== Negative-mode lipids of whole young Dungeness crabs (Metacarcinus magister) reared at high pH and high oxygen ==

Dungeness crab megalopae and juveniles were kept for 30 to 33 days in seawater at high pH and high dissolved oxygen. This is the control condition of a study that also tested ocean acidification and low oxygen. Lipids were extracted from whole frozen animals with methanol and MTBE and measured by reversed-phase liquid chromatography–mass spectrometry in negative ion mode.

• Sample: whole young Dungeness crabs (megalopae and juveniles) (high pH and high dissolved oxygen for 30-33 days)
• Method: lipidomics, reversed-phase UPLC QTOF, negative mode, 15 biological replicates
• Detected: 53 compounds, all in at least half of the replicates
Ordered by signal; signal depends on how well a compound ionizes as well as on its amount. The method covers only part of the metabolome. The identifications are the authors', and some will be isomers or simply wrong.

Eicosapentaenoic acid; Docosahexaenoic acid; FA 20:1; Oleic acid; PE O-38:6; Arachidic acid; Arachidonic acid; Margaric acid; PC 36:5; FA 20:2; PE O-38:5; Pentadecanoic acid; Dihomo-gamma-linolenic acid; PC 38:6; PE O-40:7; Palmitoleic acid; PE O-36:3; Linoleic acid; PE 38:6; PC 36:4; LPE 16:0; Linolenic acid; Behenic acid; GlcCer 14:1;O2/20:0;O; PC O-34:2; PC 34:1; LPC 16:0; PC O-32:1; PE O-38:2; PC 38:5.
PE O-40:6 or PE P-40:5; FA 17:1; FA 20:3; PE O-36:2 or PE P-36:1; PC 32:1; FA 22:2; PE P-36:4 or PE O-36:5; PE O-38:3; PC P-34:0 or PC O-34:1; PC O-32:0; LPE 20:4; PE 36:4; LPC 20:3; PC 34:3; PC 32:0; PC O-38:5; Cer 34:1;O2; PC 34:2; PC 40:7; PC P-36:3 or PC O-36:4; PE 38:4; PC 34:4; PC 32:2.

Free fatty acids lead the list, with eicosapentaenoic and docosahexaenoic acids prominent, consistent with the omega-3-rich lipids of marine crustaceans. Free fatty acid levels in whole-animal extracts can rise through lipolysis during freezing and handling. Ether-linked phosphatidylethanolamines and phosphatidylcholines, many of them polyunsaturated, make up much of the rest of the list.